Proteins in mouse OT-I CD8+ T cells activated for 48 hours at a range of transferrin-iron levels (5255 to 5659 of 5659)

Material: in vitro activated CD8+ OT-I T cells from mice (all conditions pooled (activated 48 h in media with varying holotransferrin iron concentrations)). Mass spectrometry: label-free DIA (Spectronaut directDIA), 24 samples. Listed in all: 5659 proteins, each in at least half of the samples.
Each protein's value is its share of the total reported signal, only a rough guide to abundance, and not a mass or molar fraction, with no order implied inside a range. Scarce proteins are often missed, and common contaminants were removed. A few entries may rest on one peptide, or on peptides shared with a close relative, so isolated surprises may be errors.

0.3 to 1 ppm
* ATP-binding cassette sub-family B member 6 (Abcb6) [Q9DC29]
* Broad substrate specificity ATP-binding cassette transporter ABCG2 (Abcg2) [Q7TMS5]
* Alpha/beta hydrolase domain-containing protein 17B (Abhd17b) [Q7M759]
* Acyl-coenzyme A thioesterase 6 (Acot6) [Q32Q92]
* Adenosine deaminase (Ada) [P03958]
* AarF domain-containing protein kinase 1 (Adck1) [Q9D0L4]
* Activity-dependent neuroprotector homeobox protein 2 (Adnp2) [Q8CHC8]
* Transcription factor Gibbin (Ahdc1) [Q6PAL7]
* Aldo-keto reductase family 1, member B10 (aldose reductase) (Akr1b10) [D3Z494]
* Ankyrin repeat and IBR domain-containing protein 1 (Ankib1) [Q6ZPS6]
* Annexin A1 (Anxa1) [P10107]
* AP-4 complex subunit beta-1 (Ap4b1) [Q9WV76]
* AP-4 complex subunit sigma-1 (Ap4s1) [Q9WVL1]
* AP-5 complex subunit beta-1 (Ap5b1) [Q3TAP4]
* Arf-GAP with Rho-GAP domain, ANK repeat and PH domain-containing protein 2 (Arap2) [Q8BZ05]
* Rho GTPase-activating protein 18 (Arhgap18) [Q8K0Q5]
* Rho guanine nucleotide exchange factor 18 (Arhgef18) [Q6P9R4]
* Bcl-2-related protein A1 (Bcl2a1) [Q07440]
* BCLAF1 and THRAP3 family member 3 (Bclaf3) [A2AG58]
* BET1 homolog (Bet1) [O35623]
* Baculoviral IAP repeat-containing protein 2 (Birc2) [Q62210]
* Bleomycin hydrolase (Blmh) [Q8R016]
* Fanconi anemia group J protein homolog (Brip1) [Q5SXJ3]
* Bromodomain and WD repeat-containing protein 1 (Brwd1) [Q921C3]
* BSD domain-containing protein 1 (Bsdc1) [Q80Y55]
* Calcineurin-binding protein 1 (Cabin1) [G3X8Q1]
* Voltage-dependent L-type calcium channel subunit alpha-1D (Cacna1d) [Q99246]
* Chromobox protein homolog 2 (Cbx2) [P30658]
* Protein Daple (Ccdc88c) [Q6VGS5]
* CD160 antigen (Cd160) [O88875]
* CDC42 small effector protein 2 (Cdc42se2) [Q8BGH7]
* Mitochondrial tRNA methylthiotransferase CDK5RAP1 (Cdk5rap1) [Q8BTW8]
* Centromere protein X (Cenpx) [Q8C4X1]
* Centrosomal protein of 76 kDa (Cep76) [Q0VEJ0]
* Cilia- and flagella-associated protein 298 (Cfap298) [Q8BL95]
* Chitinase domain-containing protein 1 (Chid1) [Q922Q9]
* Charged multivesicular body protein 7 (Chmp7) [Q8R1T1]
* Chemokine-like factor (Cklf) [Q9DAS1]
* Claudin domain-containing protein 1 (Cldnd1) [Q9CQX5]
* Consortin (Cnst) [Q8CBC4]
* Death domain-containing protein CRADD (Cradd) [O88843]
* Cryptochrome-1 (Cry1) [P97784]
* Catenin alpha-1 (Ctnna1) [P26231]
* Catenin delta-2 (Ctnnd2/Pkp4) [O35927]
* Cathepsin W (Ctsw) [P56203]
* DDB1- and CUL4-associated factor 11 (Dcaf11) [Q91VU6]
* D-dopachrome decarboxylase (Ddt) [O35215]
* ATP-dependent DNA helicase DDX11 (Ddx11) [Q6AXC6]
* Peroxisomal 2,4-dienoyl-CoA reductase [(3E)-enoyl-CoA-producing] (Decr2) [Q9WV68]
* Dolichyldiphosphatase 1 (Dolpp1) [Q9JMF7]
* UDP-N-acetylglucosamine--dolichyl-phosphate N-acetylglucosaminephosphotransferase (Dpagt1) [P42867]
* Dipeptidyl peptidase 4 (Dpp4) [P28843]
* D-aminoacyl-tRNA deacylase 2 (Dtd2) [Q8BHA3]
* Dual specificity protein phosphatase 12 (Dusp12) [Q9D0T2]
* Erythroid differentiation-related factor 1 (Edrf1) [Q6GQV7]
* Eukaryotic translation initiation factor 1b (Eif1b) [Q9CXU9]
* Eukaryotic translation initiation factor 2-alpha kinase 3 (Eif2ak3) [Q9Z2B5]
* Endonuclease domain-containing 1 protein (Endod1) [Q8C522]
* Alpha-endosulfine (Ensa) [P60840]
* DNA excision repair protein ERCC-5 (Ercc5) [P35689]
* Steroid hormone receptor ERR1 (Esrra) [O08580]
* Protein EVI2A (Evi2a) [P20934]
* FAS-associated death domain protein (Fadd) [Q61160]
* Protein FAM169B (Fam169b) [Q8CHT6]
* FAT atypical cadherin 1 (Fat1) [A0A087WRT4]
* F-box/LRR-repeat protein 20 (Fbxl20) [Q9CZV8]
* F-box only protein 6 (Fbxo6) [Q9QZN4]
* Polyphosphoinositide phosphatase (Fig4) [Q91WF7]
* FIGNL1-interacting regulator of recombination and mitosis (Firrm) [Q3TQQ9]
* Protein FRA10AC1 homolog (Fra10ac1) [Q8BP78]
* FUN14 domain-containing protein 1 (Fundc1) [Q9DB70]
* Glucose-6-phosphatase 3 (G6pc3) [Q6NSQ9]
* Gamma-aminobutyric acid receptor-associated protein (Gabarap) [Q9DCD6]
* GA-binding protein subunit beta-1 (Gabpb1) [Q00420]
* UDP-glucose 4-epimerase (Gale) [Q8R059]
* GRIP and coiled-coil domain-containing protein 1 (Gcc1) [Q9D4H2]
* Glutathione S-transferase C-terminal domain-containing protein (Gstcd) [Q5RL51]
* General transcription factor IIH subunit 5 (Gtf2h5) [Q8K2X8]
* GTP-binding protein 2 (Gtpbp2) [Q3UJK4]
* Glycophorin-C (Gypc) [Q78HU7]
* Glycogen [starch] synthase, muscle (Gys1) [Q9Z1E4]
* Hydroxyacylglutathione hydrolase, mitochondrial (Hagh) [Q99KB8]
* MTRF1L release factor glutamine methyltransferase (Hemk1) [Q921L7]
* Homocysteine-responsive endoplasmic reticulum-resident ubiquitin-like domain member 1 protein (Herpud1) [Q9JJK5]
* Homeobox-containing protein 1 (Hmbox1) [Q8BJA3]
* BLOC-2 complex member HPS5 (Hps5) [P59438]
* Hematopoietic SH2 domain-containing protein (Hsh2d) [Q6VYH9]
* Heat shock 70 kDa protein 13 (Hspa13) [Q8BM72]
* Inhibitor of nuclear factor kappa-B kinase subunit epsilon (Ikbke) [Q9R0T8]
* Inhibitor of growth protein 1 (Ing1) [Q9QXV3]
* Integrin alpha-4 (Itga4) [Q00651]
* Centromere protein R (Itgb3bp) [Q9CQ82]
* E3 ubiquitin-protein ligase Jade-2 (Jade2) [Q6ZQF7]
* Protein Jade-3 (Jade3) [Q6IE82]
* Histone acetyltransferase KAT5 (Kat5) [Q8CHK4]
* BTB/POZ domain-containing protein KCTD12 (Kctd12) [Q6WVG3]
* 3-ketodihydrosphingosine reductase (Kdsr) [Q6GV12]
* Kinesin-like protein KIF14 (Kif14) [L0N7N1]
* Kinesin-like protein KIF16B (Kif16b) [B1AVY7]
* Kinesin-like protein KIF3B (Kif3b) [Q61771]
* L-lactate dehydrogenase B chain (Ldhb) [P16125]
* Acyl-CoA:lysophosphatidylglycerol acyltransferase 1 (Lpgat1) [Q91YX5]
* Lysosomal-trafficking regulator (Lyst) [P97412]
* Macoilin (Maco1) [Q7TQE6]
* Mitogen-activated protein kinase kinase kinase kinase 2 (Map4k2) [Q61161]
* MAPK-interacting and spindle-stabilizing protein-like (Mapk1ip1l) [Q8BH93]
* Magnesium-dependent phosphatase 1 (Mdp1) [Q9D967]
* Lysosomal dipeptide transporter MFSD1 (Mfsd1) [Q9DC37]
* Protein AF1q (Mllt11) [P97783]
* Myeloid/lymphoid or mixed-lineage leukemia (Mllt6) [B1AR09]
* Malonyl-CoA decarboxylase, mitochondrial (Mlycd) [Q99J39]
* Max-binding protein MNT (Mnt) [O08789]
* M-phase-specific PLK1-interacting protein (Mplkip) [Q9D011]
* Myb/SANT-like DNA-binding domain-containing protein 2 (Msantd2) [Q6NZR2]
* Cytochrome c oxidase subunit 3 (mt-Co3) [P00416]
* Myosin-10 (Myh10) [Q61879]
* NEDD4 family-interacting protein 2 (Ndfip2) [Q91ZP6]
* NADH dehydrogenase [ubiquinone] 1 alpha subcomplex assembly factor 4 (Ndufaf4) [Q9D1H6]
* Arginine-hydroxylase NDUFAF5, mitochondrial (Ndufaf5) [A2APY7]
* Serine/threonine-protein kinase Nek6 (Nek6) [Q9ES70]
* NF-kappa-B inhibitor epsilon (Nfkbie) [O54910]
* Peroxisomal coenzyme A diphosphatase NUDT7 (Nudt7) [Q99P30]
* Dehydrodolichyl diphosphate synthase complex subunit Nus1 (Nus1) [Q99LJ8]
* Prolyl 3-hydroxylase OGFOD1 (Ogfod1) [Q3U0K8]
* Polycomb group RING finger protein 6 (Pcgf6) [Q99NA9]
* Protein-L-isoaspartate O-methyltransferase domain-containing protein 2 (Pcmtd2) [Q8BHD8]
* Peptide deformylase, mitochondrial (Pdf) [S4R2K0]
* All trans-polyprenyl-diphosphate synthase PDSS2 (Pdss2) [Q33DR3]
* Protein PET100 homolog, mitochondrial (Pet100) [P0DJE0]
* PHD finger protein 19 (Phf19) [Q9CXG9]
* GPI alpha-1,4-mannosyltransferase I, catalytic subunit (Pigm) [Q8C2R7]
* 1-phosphatidylinositol 3-phosphate 5-kinase (Pikfyve) [Q9Z1T6]
* Membrane-associated tyrosine- and threonine-specific cdc2-inhibitory kinase (Pkmyt1) [Q9ESG9]
* Phosphomannomutase 1 (Pmm1) [O35621]
* Mismatch repair endonuclease PMS2 (Pms2) [P54279]
* GDP-fucose protein O-fucosyltransferase 2 (Pofut2) [Q8VHI3]
* DNA polymerase eta (Polh) [Q9JJN0]
* Protection of telomeres protein 1 (Pot1) [Q91WC1]
* Serine/threonine-protein phosphatase 2B catalytic subunit gamma isoform (Ppp3cc) [P48455]
* PR domain zinc finger protein 10 (Prdm10) [Q3UTQ7]
* cAMP-dependent protein kinase type II-beta regulatory subunit (Prkar2b) [P31324]
* Protein arginine N-methyltransferase 9 (Prmt9) [Q3U3W5]
* Peroxiredoxin-like 2A (Prxl2a) [Q9CYH2]
* Protein prenyltransferase alpha subunit repeat-containing 1 (Ptar1) [A0A494B9V8]
* Tyrosine-protein phosphatase non-receptor type 12 (Ptpn12) [P35831]
* Uncharacterized protein C3orf38 homolog (Q3TTL0)
* Transmembrane protein C16orf54 homolog (Q8C708)
* Uncharacterized protein C9orf85 homolog (Q9CQ90)
* Protein Njmu-R1 (Q9CYI0)
* Ras-related protein Rab-43 (Rab43) [Q8CG50]
* Helicase ARIP4 (Rad54l2) [Q99NG0]
* RAB11-binding protein RELCH (Relch) [Q148V7]
* DNA-binding protein RFX7 (Rfx7) [F8VPJ6]
* Regulator of G-protein signaling 19 (Rgs19) [Q9CX84]
* Rho family-interacting cell polarization regulator 2 (Ripor2) [Q80U16]
* Regulator of microtubule dynamics protein 1 (Rmdn1) [Q9DCV4]
* E3 ubiquitin-protein ligase RNF168 (Rnf168) [Q80XJ2]
* E3 ubiquitin-protein ligase RNF5 (Rnf5) [O35445]
* RPA-interacting protein (Rpain) [Q9CWY9]
* Regulation of nuclear pre-mRNA domain-containing protein 1A (Rprd1a) [Q8VDS4]
* Ribosomal protein S6 kinase alpha-5 (Rps6ka5) [Q8C050]
* Mitochondrial mRNA pseudouridine synthase Rpusd3 (Rpusd3) [Q14AI6]
* Ras-related protein R-Ras (Rras) [P10833]
* RUS family member 1 (Rusf1) [Q91W34]
* Protein S100-A4 (S100a4) [P07091]
* Sterile alpha motif domain-containing protein 9-like (Samd9l) [Q69Z37]
* Scinderin (Scin) [Q60604]
* Sentrin-specific protease 6 (Senp6) [Q6P7W0]
* Selenide, water dikinase 2 (Sephs2) [P97364]
* Serine incorporator 1 (Serinc1) [Q9QZI8]
* Serpin B6 (Serpinb6) [Q60854]
* SH3KBP1-binding protein 1 (Shkbp1) [Q6P7W2]
* E3 ubiquitin-protein ligase SHPRH (Shprh) [Q7TPQ3]
* SID1 transmembrane family member 2 (Sidt2) [Q8CIF6]
* NAD-dependent protein deacylase sirtuin-6 (Sirt6) [P59941]
* Acetyl-coenzyme A transporter 1 (Slc33a1) [Q99J27]
* GDP-fucose transporter 1 (Slc35c1) [Q8BLX4]
* Zinc transporter ZIP6 (Slc39a6) [Q8C145]
* Sugar transporter SWEET1 (Slc50a1) [Q9CXK4]
* Sodium/hydrogen exchanger 6 (Slc9a6) [A1L3P4]
* Solute carrier organic anion transporter family member 3A1 (Slco3a1) [Q8R3L5]
* SMC5-SMC6 complex localization factor protein 1 (Slf1) [Q8R3P9]
* U11/U12 small nuclear ribonucleoprotein 35 kDa protein (Snrnp35) [Q9D384]
* Spermatogenesis-associated serine-rich protein 2 (Spats2) [Q8K1N4]
* SRC kinase signaling inhibitor 1 (Srcin1) [Q9QWI6]
* Signal transducing adapter molecule 1 (Stam) [P70297]
* Steryl-sulfatase (Sts) [P50427]
* Syntaxin-16 (Stx16) [Q8BVI5]
* Serine/threonine-protein kinase TAO2 (Taok2) [Q6ZQ29]
* Threonine--tRNA ligase 2, cytoplasmic (Tars3) [Q8BLY2]
* TBC1 domain family member 22A (Tbc1d22a) [Q8R5A6]
* Bax inhibitor 1 (Tmbim6) [Q9D2C7]
* Transmembrane channel-like protein 6 (Tmc6) [Q7TN60]
* Transmembrane protein 59 (Tmem59) [Q9QY73]
* Transmembrane protein 65 (Tmem65) [Q4VAE3]
* Transmembrane protein with metallophosphoesterase domain (Tmppe) [D3Z286]
* Tumor necrosis factor receptor superfamily member 1B (Tnfrsf1b) [P25119]
* Traf2 and NCK-interacting protein kinase (Tnik) [P83510]
* EKC/KEOPS complex subunit Tp53rkb (Tp53rkb) [Q99PW4]
* TraB domain-containing protein (Trabd) [Q99JY4]
* E3 ubiquitin-protein ligase TRAF7 (Traf7) [Q922B6]
* Trafficking protein particle complex subunit 10 (Trappc10) [Q3TLI0]
* E3 ubiquitin-protein ligase TRIM65 (Trim65) [Q8BFW4]
* Protein tweety homolog 3 (Ttyh3) [Q6P5F7]
* tRNA wybutosine-synthesizing protein 3 homolog (Tyw3) [Q8BSA9]
* UDP-N-acetylhexosamine pyrophosphorylase (Uap1) [Q91YN5]
* Ubiquitin-like modifier-activating enzyme 5 (Uba5) [Q8VE47]
* Ubiquitin-associated domain-containing protein 1 (Ubac1) [Q8VDI7]
* Ubiquitin-associated and SH3 domain-containing protein B (Ubash3b) [Q8BGG7]
* Ubiquilin-2 (Ubqln2) [Q9QZM0]
* UBX domain-containing protein 8 (Ubxn8) [Q9QZ49]
* RING finger protein unkempt homolog (Unk) [Q8BL48]
* Uracil phosphoribosyltransferase homolog (Uprt) [B1AVZ0]
* Ubiquitin carboxyl-terminal hydrolase 22 (Usp22) [Q5DU02]
* Undifferentiated embryonic cell transcription factor 1 (Utf1) [Q6J1H4]
* Vitamin K epoxide reductase complex subunit 1-like protein 1 (Vkorc1l1) [Q6TEK5]
* Intermembrane lipid transfer protein VPS13C (Vps13c) [Q8BX70]
* Vacuolar protein sorting-associated protein 37C (Vps37c) [Q8R105]
* WW domain-binding protein 2 (Wbp2) [P97765]
* GATOR2 complex protein WDR59 (Wdr59) [Q8C0M0]
* Carbohydrate deacetylase (Ydjc) [Q14BV6]
* AN1-type zinc finger protein 2B (Zfand2b) [Q91X58]
* Zona pellucida sperm-binding protein 3 (Zp3) [P10761]

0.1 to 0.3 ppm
* Disintegrin and metalloproteinase domain-containing protein 19 (Adam19) [O35674]
* A-kinase anchor protein 10, mitochondrial (Akap10) [O88845]
* Ankyrin repeat domain-containing protein 11 (Ankrd11) [E9Q4F7]
* AP-4 complex subunit epsilon-1 (Ap4e1) [Q80V94]
* Methylthioribulose-1-phosphate dehydratase (Apip) [Q9WVQ5]
* Apolipoprotein B receptor (Apobr) [Q8VBT6]
* Rho GTPase-activating protein 12 (Arhgap12) [Q8C0D4]
* Rho GTPase-activating protein 26 (Arhgap26) [Q6ZQ82]
* AT-rich interactive domain-containing protein 3A (Arid3a) [Q62431]
* Armadillo repeat-containing protein 5 (Armc5) [Q5EBP3]
* Cyclic AMP-dependent transcription factor ATF-4 (Atf4) [Q06507]
* Cyclic AMP-dependent transcription factor ATF-6 beta (Atf6b) [O35451]
* Cysteine protease ATG4B (Atg4b) [Q8BGE6]
* Mitochondrial chaperone BCS1 (Bcs1l) [Q9CZP5]
* BRD4-interacting chromatin-remodeling complex-associated protein (Bicra) [F8VPZ9]
* Guided entry of tail-anchored proteins factor CAMLG (Camlg) [P49070]
* Calmodulin-regulated spectrin-associated protein 1 (Camsap1) [A2AHC3]
* Calcium-regulated heat stable protein 1 (Carhsp1) [Q9CR86]
* Caspase-6 (Casp6) [O08738]
* Coiled-coil domain-containing protein 69 (Ccdc69) [Q3TCJ8]
* C-C motif chemokine 3 (Ccl3) [P10855]
* G2/mitotic-specific cyclin-B2 (Ccnb2) [P30276]
* G1/S-specific cyclin-D3 (Ccnd3) [P30282]
* T-lymphocyte activation antigen CD80 (Cd80) [Q00609]
* CD83 antigen (Cd83) [O88324]
* T-cell surface protein tactile (Cd96) [Q3U0X8]
* CDC42 small effector protein 1 (Cdc42se1) [Q8BHL7]
* Cyclin-dependent kinase inhibitor 1B (Cdkn1b) [P46414]
* CCAAT/enhancer-binding protein gamma (Cebpg) [P53568]
* Centromere protein L (Cenpl) [Q3U3S3]
* Cbp/p300-interacting transactivator 2 (Cited2) [O35740]
* Cystatin-B (Cstb) [Q62426]
* Cysteine and histidine-rich protein 1 (Cyhr1) [Q9QXA1]
* mRNA-decapping enzyme 1B (Dcp1b) [Q3U564]
* Distal membrane-arm assembly complex protein 2 (Dmac2) [Q9D7K5]
* DnaJ homolog subfamily B member 5 (Dnajb5) [O89114]
* 5-hydroxymethyl-dUMP N-hydrolase (Dnph1) [Q80VJ3]
* Protein DOP1A (Dop1a) [Q8BL99]
* Protein DOP1B (Dop1b) [Q3UHQ6]
* Nondiscriminating glutamyl-tRNA synthetase EARS2, mitochondrial (Ears2) [Q9CXJ1]
* EH domain-binding protein 1-like protein 1 (Ehbp1l1) [Q99MS7]
* eIF-2-alpha kinase GCN2 (Eif2ak4) [Q9QZ05]
* Eukaryotic translation initiation factor 4E-binding protein 2 (Eif4ebp2) [P70445]
* ETS-related transcription factor Elf-4 (Elf4) [Q9Z2U4]
* BRCA2-interacting transcriptional repressor EMSY (Emsy) [Q8BMB0]
* Erlin-1 (Erlin1) [Q91X78]
* Exonuclease 1 (Exo1) [Q9QZ11]
* Family with sequence similarity 104, member A (Fam104a) [A2A6P4]
* Protein FAM91A1 (Fam91a1) [Q3UVG3]
* E3 ubiquitin-protein ligase FANCL (Fancl) [Q9CR14]
* FERM, ARHGEF and pleckstrin domain-containing protein 1 (Farp1) [F8VPU2]
* F-box and leucine-rich repeat protein 18 (Fbxl18) [E9PYR1]
* F-box only protein 7 (Fbxo7) [Q3U7U3]
* F-box/WD repeat-containing protein 8 (Fbxw8) [Q8BIA4]
* Forkhead box protein O3 (Foxo3) [Q9WVH4]
* GATA zinc finger domain-containing protein 1 (Gatad1) [Q920S3]
* GMP reductase 2 (Gmpr2) [Q99L27]
* Guanine nucleotide-binding protein G(q) subunit alpha (Gnaq) [P21279]
* Golgi integral membrane protein 4 (Golim4) [Q8BXA1]
* G-protein coupled receptor 68 (Gpr68) [Q8BFQ3]
* Putative GTP-binding protein 6 (Gtpbp6) [Q3U6U5]
* Glucoside xylosyltransferase 1 (Gxylt1) [Q3UHH8]
* Haloacid dehalogenase-like hydrolase domain-containing protein 2 (Hdhd2) [Q3UGR5]
* HEAT repeat-containing protein 5A (Heatr5a) [Q5PRF0]
* Hdc homolog, cell cycle regulator (Heca) [Q3V1N5]
* HMG box domain-containing 4 (Hmgxb4) [Q80Y32]
* BLOC-2 complex member HPS3 (Hps3) [Q91VB4]
* Heat shock factor protein 1 (Hsf1) [P38532]
* Little elongation complex subunit 2 (Ice2) [Q3UZ18]
* Interferon-induced protein with tetratricopeptide repeats 2 (Ifit2) [Q64112]
* Intraflagellar transport protein 20 homolog (Ift20) [Q61025]
* Interleukin-21 (Il21) [Q9ES17]
* Interleukin-1 receptor-associated kinase 4 (Irak4) [Q8R4K2]
* Integrin alpha-V (Itgav) [P43406]
* Inositol 1,4,5-trisphosphate receptor-interacting protein-like 1 (Itpripl1) [A2ASA8]
* Transcription factor Jun (Jun) [P05627]
* Bifunctional peptidase and arginyl-hydroxylase JMJD5 (Kdm8) [Q9CXT6]
* Kelch-like protein 9 (Klhl9) [Q6ZPT1]
* KICSTOR complex protein kaptin (Kptn) [Q8VCX6]
* Lysosomal cobalamin transport escort protein LMBD1 (Lmbrd1) [Q8K0B2]
* Lipase maturation factor 1 (Lmf1) [Q3U3R4]
* Beta-mannosidase (Manba) [Q8K2I4]
* Serine/threonine-protein kinase greatwall (Mastl) [Q8C0P0]
* Myelin basic protein (Mbp) [P04370]
* Methylmalonyl-CoA epimerase, mitochondrial (Mcee) [Q9D1I5]
* Methyltransferase-like 26 (Mettl26) [Q9DCS2]
* Allergin-1 (Milr1) [Q3TB92]
* Maestro heat-like repeat-containing protein family member 1 (Mroh1) [E0CZ22]
* Myotubularin-related protein 12 (Mtmr12) [Q80TA6]
* NAD kinase (Nadk) [P58058]
* Nuclear factor 1 C-type (Nfic/Nfia) [P70255]
* Protein N-terminal asparagine amidohydrolase (Ntan1) [Q64311]
* Pannexin-1 (Panx1) [Q9JIP4]
* Pyridoxal kinase (Pdxk) [Q8K183]
* Phosphatase and actin regulator 4 (Phactr4) [Q501J7]
* PHD finger protein 21A (Phf21a) [Q6ZPK0]
* Phosphatidylinositol 4-kinase type 2-beta (Pi4k2b) [Q8CBQ5]
* Lysosomal phospholipase A and acyltransferase (Pla2g15) [Q8VEB4]
* Patatin-like phospholipase domain-containing protein 7 (Pnpla7) [A2AJ88]
* DNA polymerase delta subunit 4 (Pold4) [Q9CWP8]
* DNA polymerase subunit gamma-1 (Polg) [P54099]
* Protein phosphatase 1 regulatory inhibitor subunit 16B (Ppp1r16b) [Q8VHQ3]
* Exopolyphosphatase PRUNE1 (Prune1) [Q8BIW1]
* Parathymosin (Ptms) [Q9D0J8]
* Protein tyrosine phosphatase type IVA 3 (Ptp4a3) [Q9D658]
* Poliovirus receptor (Pvr) [Q8K094]
* Uncharacterized protein C15orf39 homolog (Q3TEI4)
* Cell cycle checkpoint protein RAD1 (Rad1) [Q9QWZ1]
* Retinoblastoma-associated protein (Rb1) [P13405]
* RNA-binding protein 12B-A (Rbm12b1) [Q80YR9]
* Reticulocalbin-3 (Rcn3) [Q8BH97]
* Retinol dehydrogenase 12 (Rdh12) [Q8BYK4]
* Rhomboid-related protein 4 (Rhbdd1) [Q8BHC7]
* Semaphorin-4A (Sema4a) [Q62178]
* Monocarboxylate transporter 10 (Slc16a10) [Q3U9N9]
* Monocarboxylate transporter 7 (Slc16a6) [B1AT66]
* Thiamine transporter 1 (Slc19a2) [Q9EQN9]
* Solute carrier family 38 member 10 (Slc38a10) [Q5I012]
* Sodium/myo-inositol cotransporter (Slc5a3) [Q9JKZ2]
* Polyprenal reductase (Srd5a3) [Q9WUP4]
* StAR-related lipid transfer protein 5 (Stard5) [Q9EPQ7]
* Signal transducer and activator of transcription 4 (Stat4) [P42228]
* Serine/threonine-protein kinase 16 (Stk16) [O88697]
* Transcriptional adapter 2-alpha (Tada2a) [Q8CHV6]
* TBC1 domain family, member 22B (Tbc1d22b) [Q80VE5]
* TBC1 domain family member 9B (Tbc1d9b) [Q5SVR0]
* Transmembrane protein 222 (Tmem222) [Q8BVA2]
* Tumor necrosis factor alpha-induced protein 8-like protein 2 (Tnfaip8l2) [Q9D8Y7]
* Thymocyte selection-associated high mobility group box protein TOX (Tox) [Q66JW3]
* TNF receptor-associated factor 4 (Traf4) [Q61382]
* TNF receptor-associated factor 5 (Traf5) [P70191]
* TP53-regulated inhibitor of apoptosis 1 (Triap1) [Q9D8Z2]
* Probable tRNA (uracil-O(2)-)-methyltransferase (Trmt44) [Q9D2Q2]
* Tetratricopeptide repeat domain 13 (Ttc13) [A0A1L1SSC7]
* Ubiquitin-conjugating enzyme E2 G1 (Ube2g1) [P62254]
* Ubiquitin-conjugating enzyme E2 H (Ube2h) [P62257]
* Ubiquitin-protein ligase E3B (Ube3b) [Q9ES34]
* Putative mitochondrial transporter UCP3 (Ucp3/Ucp2) [P56501]
* Ubiquitin carboxyl-terminal hydrolase 30 (Usp30) [Q3UN04]
* WD repeat-containing protein 25 (Wdr25) [E9Q349]
* WD repeat domain-containing protein 83 (Wdr83) [Q9DAJ4]
* Bifunctional 3'-5' exonuclease/ATP-dependent helicase WRN (Wrn) [O09053]
* Palmitoyltransferase ZDHHC3 (Zdhhc3) [Q8R173]
* Protein zer-1 homolog (Zer1) [Q80ZJ6]
* mRNA decay activator protein ZFP36L2 (Zfp36l2) [P23949]
* Zinc finger FYVE domain-containing protein 16 (Zfyve16) [Q80U44]
* Zinc finger FYVE domain-containing protein 26 (Zfyve26) [Q5DU37]
* Zinc finger matrin-type protein 3 (Zmat3) [O54836]
* Zinc finger protein 318 (Znf318) [Q99PP2]

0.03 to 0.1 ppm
* tRNA (carboxymethyluridine(34)-5-O)-methyltransferase ALKBH8 (Alkbh8) [Q80Y20]
* Amyloid protein-binding protein 2 (Appbp2) [Q9DAX9]
* Centrosomal protein of 120 kDa (Cep120) [Q7TSG1]
* E3 ubiquitin-protein ligase CHFR (Chfr) [Q810L3]
* Copper homeostasis protein cutC homolog (Cutc) [Q9D8X1]
* Putative pre-mRNA-splicing factor ATP-dependent RNA helicase DHX32 (Dhx32) [Q8BZS9]
* Dipeptidyl peptidase 2 (Dpp7) [Q9ET22]
* F-box only protein 30 (Fbxo30) [Q8BJL1]
* Filamin A-interacting protein 1-like (Filip1l) [Q6P6L0]
* N-acetylgalactosamine-6-sulfatase (Galns) [Q571E4]
* Golgi phosphoprotein 3-like (Golph3l) [Q8R088]
* Protein Aster-A (Gramd1a) [Q8VEF1]
* Helicase POLQ-like (Helq) [Q2VPA6]
* MICAL-like protein 1 (Micall1) [Q8BGT6]
* Mitoguardin 1 (Miga1) [Q4QQM5]
* Misshapen-like kinase 1 (Mink1) [Q9JM52]
* Nuclear receptor-binding factor 2 (Nrbf2) [Q8VCQ3]
* Optineurin (Optn) [Q8K3K8]
* Platelet-activating factor acetylhydrolase IB subunit alpha1 (Pafah1b3) [Q61205]
* Myomegalin (Pde4dip) [Q80YT7]
* Peroxisomal biogenesis factor 19 (Pex19) [Q8VCI5]
* PHD finger protein 12 (Phf12) [Q5SPL2]
* GPI ethanolamine phosphate transferase 3, catalytic subunit (Pigo) [Q9JJI6]
* Retinoic acid-induced protein 1 (Rai1) [Q61818]
* Selenocysteine insertion sequence-binding protein 2-like (Secisbp2l) [Q6A098]
* Sentrin-specific protease 8 (Senp8) [Q9D2Z4]
* Equilibrative nucleoside transporter 3 (Slc29a3) [Q99P65]
* Sperm-associated antigen 5 (Spag5) [Q7TME2]
* Tetratricopeptide repeat protein 38 (Ttc38) [A3KMP2]
* Actin nucleation-promoting factor WASL (Wasl) [Q91YD9]
* E3 ubiquitin-protein ligase ZNRF2 (Znrf2) [Q71FD5]

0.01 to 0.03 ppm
* G patch domain-containing protein 2 (Gpatch2) [Q7TQC7]

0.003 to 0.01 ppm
* Liprin-beta-1 (Ppfibp1) [Q8C8U0]